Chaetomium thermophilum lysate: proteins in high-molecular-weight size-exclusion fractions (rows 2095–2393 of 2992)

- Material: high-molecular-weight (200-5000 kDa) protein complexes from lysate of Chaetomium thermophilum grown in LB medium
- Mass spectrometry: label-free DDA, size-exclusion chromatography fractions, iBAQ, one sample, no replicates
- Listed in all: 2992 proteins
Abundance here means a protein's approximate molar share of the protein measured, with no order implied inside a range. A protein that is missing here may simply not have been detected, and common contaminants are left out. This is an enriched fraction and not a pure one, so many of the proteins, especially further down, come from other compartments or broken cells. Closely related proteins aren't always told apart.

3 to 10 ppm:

| symbol | description |
| --- | --- |
| AIM41 | Altered inheritance of mitochondria protein 41 |
| BNA5 | Kynureninase |
| CDC50 | Phospholipid-transporting ATPase accessory subunit CDC50 |
| CSM1 | Protein CMS1 |
| CTHT_0000490 | Glutamyl-tRNA(Gln) amidotransferase subunit B, mitochondrial |
| CTHT_0001540 | ERT1/acuK family PAS domain-containing protein |
| CTHT_0002060 | Putative autophagy protein |
| CTHT_0002500 | Kinetochore protein SPC25 |
| CTHT_0003070 | Putative checkpoint protein |
| CTHT_0003150 | Hydrolase-like protein |
| CTHT_0003360 | ATP synthase subunit 4 |
| CTHT_0003370 | CCAAT-binding factor domain-containing protein |
| CTHT_0003450 | Zinc finger domain-containing protein |
| CTHT_0003820 | Uncharacterized protein |
| CTHT_0004510 | Uncharacterized protein |
| CTHT_0004950 | CNH domain-containing protein |
| CTHT_0005010 | SWIM-type domain-containing protein |
| CTHT_0005400 | Putative flocculation suppression protein |
| CTHT_0005550 | Gem-associated protein 5 TPR domain-containing protein |
| CTHT_0005850 | ATP synthase subunit 5, mitochondrial |
| CTHT_0006050 | Putative cytokinesis protein |
| CTHT_0006070 | Cofilin |
| CTHT_0006150 | Uncharacterized protein |
| CTHT_0006570 | aldehyde dehydrogenase (NAD(+)) |
| CTHT_0006580 | HTH myb-type domain-containing protein |
| CTHT_0006750 | Chromatin modification-related protein |
| CTHT_0006940 | Heterokaryon incompatibility protein HET-C-like protein |
| CTHT_0007220 | Uncharacterized protein |
| CTHT_0007410 | serine--tRNA ligase |
| CTHT_0007590 | Anaphase promoting complex subunit 10-like protein |
| CTHT_0007680 | Uncharacterized protein |
| CTHT_0008420 | CID domain-containing protein |
| CTHT_0009300 | Vacuolar protein sorting/targeting protein 10 |
| CTHT_0009390 | RNA 3'-terminal phosphate cyclase-like protein |
| CTHT_0009480 | Uncharacterized protein |
| CTHT_0009770 | DNA repair protein RAD51 homolog |
| CTHT_0009910 | Nitrogen permease regulator 3 |
| CTHT_0010920 | Uncharacterized protein |
| CTHT_0010970 | Spermatogenesis-associated protein 20-like TRX domain-containing protein |
| CTHT_0011510 | Uncharacterized protein |
| CTHT_0011780 | Pre-mRNA-splicing factor SLU7 |
| CTHT_0012290 | Complex 1 LYR protein domain-containing protein |
| CTHT_0012400 | Phospholipid-binding protein |
| CTHT_0012800 | aldehyde dehydrogenase (NAD(+)) |
| CTHT_0013250 | enoyl-[acyl-carrier-protein] reductase |
| CTHT_0013280 | RWD domain-containing protein |
| CTHT_0013360 | Uncharacterized protein |
| CTHT_0013380 | Mitochondrial GTPase 1-like protein |
| CTHT_0013740 | Rgp1-domain-containing protein |
| CTHT_0013800 | Replication factor C subunit 1 |
| CTHT_0013970 | Mediator of RNA polymerase II transcription subunit 12 |
| CTHT_0014030 | Uncharacterized protein |
| CTHT_0014410 | Putative chitin synthase regulatory factor |
| CTHT_0014830 | THIF-type NAD/FAD binding fold domain-containing protein |
| CTHT_0014960 | Transcriptional activator |
| CTHT_0015060 | Mediator of RNA polymerase II transcription subunit 31 |
| CTHT_0015780 | Zn(2)-C6 fungal-type domain-containing protein |
| CTHT_0015850 | SNAP receptor-like protein |
| CTHT_0015980 | 1,3-beta-glucanosyltransferase |
| CTHT_0016030 | Argininosuccinate synthase |
| CTHT_0016310 | Serine hydroxymethyltransferase |
| CTHT_0016580 | Hydrolase-like protein |
| CTHT_0016710 | 1-phosphatidylinositol-4-phosphate 5-kinase |
| CTHT_0016930 | Vacuolar protein sorting-associated protein 51 homolog |
| CTHT_0017120 | Structural maintenance of chromosomes protein 4 |
| CTHT_0017350 | Translation machinery-associated protein 16 |
| CTHT_0018130 | Protein PBDC1 homolog |
| CTHT_0018220 | Kinesin-like protein |
| CTHT_0018330 | F-box domain-containing protein |
| CTHT_0018570 | Alpha/beta hydrolase fold-3 domain-containing protein |
| CTHT_0018610 | Uncharacterized protein |
| CTHT_0019570 | biotin synthase |
| CTHT_0019620 | Uncharacterized protein |
| CTHT_0020100 | Calcofluor white hypersensitive protein |
| CTHT_0021300 | Uncharacterized protein |
| CTHT_0021520 | tRNA pseudouridine synthase 1 |
| CTHT_0021540 | Calcium-dependent cysteine-type endopeptidase-like protein |
| CTHT_0021780 | Uncharacterized protein |
| CTHT_0022000 | DUF7923 domain-containing protein |
| CTHT_0022030 | Palmitoyltransferase |
| CTHT_0022290 | dual-specificity kinase |
| CTHT_0022410 | 60S ribosome subunit biogenesis protein NIP7 |
| CTHT_0022800 | Uncharacterized protein |
| CTHT_0022820 | Sas10 C-terminal domain-containing protein |
| CTHT_0022870 | LRR-containing protein second PH domain-containing protein |
| CTHT_0022970 | Putative pre-mRNA splicing protein |
| CTHT_0023000 | C2H2-type domain-containing protein |
| CTHT_0023120 | C2H2-type domain-containing protein |
| CTHT_0023450 | Calponin-homology (CH) domain-containing protein |
| CTHT_0023660 | 25S rRNA adenine-N(1) methyltransferase |
| CTHT_0023750 | L-type lectin-like domain-containing protein |
| CTHT_0023760 | cAMP-dependent protein kinase |
| CTHT_0023920 | Oxidoreductase-like protein |
| CTHT_0024100 | PXA domain-containing protein |
| CTHT_0024750 | L-type lectin-like domain-containing protein |
| CTHT_0024950 | glutamate--tRNA ligase |
| CTHT_0025120 | Ubiquinol-cytochrome c chaperone domain-containing protein |
| CTHT_0025290 | Mitochondrial import inner membrane translocase subunit TIM14 |
| CTHT_0025420 | Uncharacterized protein |
| CTHT_0025640 | Uncharacterized protein |
| CTHT_0026120 | PHD and RING finger domain-containing protein |
| CTHT_0026240 | WD40 domain-containing protein |
| CTHT_0026320 | Anaphase-promoting complex subunit 4 |
| CTHT_0027060 | Alkaline phosphatase |
| CTHT_0027350 | Putative carbohydrate transmembrane transporter protein |
| CTHT_0027440 | TPR-like protein |
| CTHT_0027810 | Glycine cleavage system H protein |
| CTHT_0027890 | Putative tropomyosin protein |
| CTHT_0028170 | Ribonucleases P/MRP subunit Pop8-like domain-containing protein |
| CTHT_0028350 | Serine hydrolase-like protein |
| CTHT_0028620 | Translocase of outer membrane 40 kDa subunit |
| CTHT_0028630 | ubiquitinyl hydrolase 1 |
| CTHT_0028760 | Uncharacterized protein |
| CTHT_0029210 | MARVEL domain-containing protein |
| CTHT_0029260 | CASTOR ACT domain-containing protein |
| CTHT_0029320 | Anaphase-promoting complex-like protein |
| CTHT_0029380 | Uncharacterized protein |
| CTHT_0029400 | polynucleotide adenylyltransferase |
| CTHT_0029890 | NADH-ubiquinone oxidoreductase-like protein |
| CTHT_0030010 | Kinetochore protein Spc24 |
| CTHT_0030030 | Endodeoxyribonuclease-like protein |
| CTHT_0030470 | Dolichol-phosphate mannosyltransferase subunit 1 |
| CTHT_0031250 | Extracellular membrane protein CFEM domain-containing protein |
| CTHT_0031810 | Peptidase M20 dimerisation domain-containing protein |
| CTHT_0032200 | Cation-transporting ATPase-like protein |
| CTHT_0032660 | Uncharacterized protein |
| CTHT_0032870 | ATP-dependent RNA helicase SUV3, mitochondrial |
| CTHT_0033050 | NOT2/NOT3/NOT5 C-terminal domain-containing protein |
| CTHT_0033540 | Vacuolar membrane-associated protein IML1 |
| CTHT_0033920 | tRNA-splicing endonuclease subunit Sen34 |
| CTHT_0034250 | Membrane protein TMS1 |
| CTHT_0034290 | Uncharacterized protein |
| CTHT_0034400 | Ubiquitin-interacting motif-containing protein |
| CTHT_0034570 | Ribonuclease P/MRP protein subunit POP5 |
| CTHT_0034670 | non-specific serine/threonine protein kinase |
| CTHT_0035070 | Uncharacterized protein |
| CTHT_0035280 | Zinc finger domain-containing protein |
| CTHT_0035330 | Gpi-anchor transamidase-like protein |
| CTHT_0035340 | Phosphoglycerate mutase-like protein |
| CTHT_0035620 | Kinase |
| CTHT_0036520 | Cytochrome b-c1 complex subunit Rieske, mitochondrial |
| CTHT_0036970 | Probable kinetochore protein NUF2 |
| CTHT_0037520 | U3 small nucleolar ribonucleoprotein protein lcp5-like protein |
| CTHT_0038040 | Histone deacetylase-like protein |
| CTHT_0038100 | Uncharacterized protein |
| CTHT_0038450 | Acid phosphatase-like protein |
| CTHT_0038510 | Putative transporter protein |
| CTHT_0038630 | 2-nitropropane dioxygenase-like protein |
| CTHT_0039030 | Putative GATA zinc finger protein |
| CTHT_0039140 | Guanine nucleotide-binding protein alpha-3 subunit |
| CTHT_0039570 | Uncharacterized protein |
| CTHT_0039600 | C2H2-type domain-containing protein |
| CTHT_0039860 | Uncharacterized protein |
| CTHT_0040020 | Uncharacterized protein |
| CTHT_0040880 | Protein HIR |
| CTHT_0041100 | Uncharacterized protein |
| CTHT_0041170 | Putative specific RNA polymerase II transcription factor |
| CTHT_0041450 | Putative transcription initiation factor |
| CTHT_0041730 | Ubiquitin conjugating enzyme-like protein |
| CTHT_0042520 | Protein BFR2 |
| CTHT_0042580 | ENTH domain-containing protein |
| CTHT_0042600 | Helicase-like protein |
| CTHT_0043170 | Putative RNA polymerase II transcription factor |
| CTHT_0043350 | Sulfite reductase [NADPH] flavoprotein component-like protein |
| CTHT_0043360 | Copper-exporting ATPase-like protein |
| CTHT_0043390 | General negative regulator of transcription subunit 4 |
| CTHT_0043700 | Kinetochore protein NDC80 |
| CTHT_0044000 | mRNA cap guanine-N(7) methyltransferase |
| CTHT_0044160 | ARF GTPase activator-like protein |
| CTHT_0044270 | Uncharacterized protein |
| CTHT_0044290 | Ubiquitin carboxyl-terminal hydrolase-like protein |
| CTHT_0044590 | DUF7871 domain-containing protein |
| CTHT_0044660 | BPL/LPL catalytic domain-containing protein |
| CTHT_0045070 | Aldehyde dehydrogenase |
| CTHT_0045090 | [acyl-carrier-protein] S-malonyltransferase |
| CTHT_0045530 | V-type proton ATPase subunit G |
| CTHT_0045840 | Putative peroxisomal integral membrane protein |
| CTHT_0046160 | D-aminoacyl-tRNA deacylase |
| CTHT_0046670 | Beta-glucosidase cel3A |
| CTHT_0047260 | LisH domain-containing protein |
| CTHT_0047860 | Uncharacterized protein |
| CTHT_0048060 | Uncharacterized protein |
| CTHT_0048290 | Putative phosphatidylinositol 4,5-bisphosphate protein |
| CTHT_0048760 | Ubiquitin carboxyl-terminal hydrolase-like protein |
| CTHT_0049020 | Chitin synthase-like protein |
| CTHT_0049260 | Sterol 3-beta-glucosyltransferase |
| CTHT_0049280 | Mtf2-like C-terminal domain-containing protein |
| CTHT_0049470 | Metallo-beta-lactamase domain-containing protein |
| CTHT_0049480 | FAD/NAD(P)-binding domain-containing protein |
| CTHT_0050120 | Short-chain alcohol dehydrogenase-like protein |
| CTHT_0050680 | Uncharacterized protein |
| CTHT_0050720 | Poly [ADP-ribose] polymerase |
| CTHT_0050870 | Uncharacterized protein |
| CTHT_0051170 | Putative phosphoinositide binding protein |
| CTHT_0051340 | dual-specificity kinase |
| CTHT_0052030 | Pentatricopeptide repeat-containing protein |
| CTHT_0052320 | Uncharacterized protein |
| CTHT_0052370 | FACT complex subunit |
| CTHT_0052380 | Putative sequence-specific DNA binding protein |
| CTHT_0052700 | Putative GTP-binding protein |
| CTHT_0052810 | Vacuolar-sorting protein SNF7 |
| CTHT_0053310 | Obg-like ATPase 1 |
| CTHT_0053360 | DUF7603 domain-containing protein |
| CTHT_0053690 | DH domain-containing protein |
| CTHT_0053710 | Uncharacterized protein |
| CTHT_0053940 | Putative transcriptional activator hap3 protein |
| CTHT_0054110 | Uncharacterized protein |
| CTHT_0054330 | Uncharacterized protein |
| CTHT_0054700 | Uncharacterized protein |
| CTHT_0054730 | Cytosolic Fe-S cluster assembly factor NAR1 |
| CTHT_0054850 | Succinate dehydrogenase [ubiquinone] iron-sulfur subunit, mitochondrial |
| CTHT_0054890 | acetyl-CoA C-acetyltransferase |
| CTHT_0055080 | Small ribosomal subunit protein mS38 |
| CTHT_0055700 | Ribosome assembly protein 4 |
| CTHT_0056300 | WDR5-like beta-propeller domain-containing protein |
| CTHT_0056310 | Phospholipase C-like protein |
| CTHT_0056800 | NAD+ kinase-like protein |
| CTHT_0057210 | Vacuolar transporter chaperone complex subunit 4 |
| CTHT_0057300 | DNA mismatch repair protein |
| CTHT_0058050 | GOLD domain-containing protein |
| CTHT_0058180 | Putative mitochondrion protein |
| CTHT_0058250 | Uncharacterized protein |
| CTHT_0058510 | Bromo domain-containing protein |
| CTHT_0058630 | Ubiquitin-like protein |
| CTHT_0059010 | Vacuolar protein sorting-associated protein 28 |
| CTHT_0059020 | Putative NOC2 family protein |
| CTHT_0059110 | P-type Cu(+) transporter |
| CTHT_0059510 | quinol--cytochrome-c reductase |
| CTHT_0059630 | mRNA export factor MEX67 |
| CTHT_0059730 | Probable beta-glucosidase btgE |
| CTHT_0060470 | Uncharacterized protein |
| CTHT_0060870 | Cysteine synthase 2 |
| CTHT_0061170 | GOLD domain-containing protein |
| CTHT_0061270 | Uncharacterized protein |
| CTHT_0061420 | Uncharacterized protein |
| CTHT_0061680 | Mitochondrial GTPase mss1-like protein |
| CTHT_0061910 | non-specific serine/threonine protein kinase |
| CTHT_0062140 | Telomeric single stranded DNA binding POT1/Cdc13 domain-containing protein |
| CTHT_0062640 | Chitin synthase |
| CTHT_0062720 | Uncharacterized protein |
| CTHT_0062730 | Interferon-related developmental regulator N-terminal domain-containing protein |
| CTHT_0063150 | Uncharacterized protein |
| CTHT_0063800 | Phospholipid metabolism enzyme regulator |
| CTHT_0065000 | Ino eighty subunit 1 |
| CTHT_0065610 | Uncharacterized protein |
| CTHT_0065640 | Splicing factor YJU2 |
| CTHT_0065810 | MYND-type zinc finger protein samB |
| CTHT_0066080 | Uncharacterized protein |
| CTHT_0066800 | Uncharacterized protein |
| CTHT_0067000 | DNA helicase |
| CTHT_0067080 | DNA mismatch repair protein |
| CTHT_0067200 | Putative RNA binding protein |
| CTHT_0067260 | Aminopeptidase-like protein |
| CTHT_0067470 | Karyogamy protein |
| CTHT_0067520 | RNA helicase |
| CTHT_0068040 | Uncharacterized protein |
| CTHT_0068560 | Acyltransferase-like protein |
| CTHT_0068760 | Uncharacterized protein |
| CTHT_0069340 | Leucine rich repeat domain-containing protein |
| CTHT_0069660 | Micro-fibrillar-associated protein 1 C-terminal domain-containing protein |
| CTHT_0069960 | Cell division control protein 42-like protein |
| CTHT_0070200 | DUF4484 domain-containing protein |
| CTHT_0070340 | FACT complex subunit POB3 |
| CTHT_0070460 | Mediator complex subunit 15 KIX domain-containing protein |
| CTHT_0070490 | Voltage-gated chloride channel-like protein |
| CTHT_0070510 | Putative metal transporter protein |
| CTHT_0070590 | Putative transcriptional regulatory protein |
| CTHT_0070610 | RING-type domain-containing protein |
| CTHT_0070630 | Kri1-like C-terminal domain-containing protein |
| CTHT_0070680 | ATP-dependent RNA helicase-like protein |
| CTHT_0070730 | VPS9 domain-containing protein |
| CTHT_0070780 | GPI inositol-deacylase winged helix domain-containing protein |
| CTHT_0070950 | non-specific serine/threonine protein kinase |
| CTHT_0071040 | Nudix hydrolase domain-containing protein |
| CTHT_0071320 | Vacuolar-sorting protein SNF8 |
| CTHT_0071570 | Pentatricopeptide repeat-containing protein |
| CTHT_0071680 | Putative DNA repair protein |
| CTHT_0071770 | AAA+ ATPase domain-containing protein |
| CTHT_0071830 | Uncharacterized protein |
| CTHT_0072220 | Methyltransferase-like protein |
| CTHT_0072470 | Alpha-1,2-mannosyltransferase-like protein |
| CTHT_0072860 | CwfJ domain-containing protein |
| CTHT_0072880 | Uncharacterized protein |
| CTHT_0073150 | GTPase-activating protein (GAP)-like protein |
| CTHT_0073540 | Histidine kinase-like protein |
| CTHT_0073900 | D-isomer specific 2-hydroxyacid dehydrogenase NAD-binding domain-containing protein |
| CTHT_0073970 | Monooxygenase-like protein |
| CTHT_0074250 | Non-homologous end-joining factor 1 |
| CTHT_0074280 | Uncharacterized protein |
| CTHT_0074310 | Autophagy-related protein 14 |
| CTHT_0074600 | Oligopeptide transporter protein |
| EFM5 | Protein-lysine N-methyltransferase EFM5 |
| ENP2 | Ribosome biogenesis protein ENP2 |
| NCS2 | Cytoplasmic tRNA 2-thiolation protein 2 |
| NOC1 | Ribosome biogenesis protein NOC1 |
| NUP133 | Nucleoporin NUP133 |
| PAN2 | PAN2-PAN3 deadenylation complex catalytic subunit PAN2 |
| SDA1 | Protein SDA1 |
| VPS13 | Intermembrane lipid transfer protein VPS13 |